Daphnia magna EIF6 – Eukaryotic translation initiation factor 6

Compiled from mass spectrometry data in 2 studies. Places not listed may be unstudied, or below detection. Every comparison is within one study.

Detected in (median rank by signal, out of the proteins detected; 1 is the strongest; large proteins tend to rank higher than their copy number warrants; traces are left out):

gut  no. 710 of 5000 (1 study)
whole body  no. 690 of 4400 (1 study)
whole organism  no. 790 of 2300 (1 study)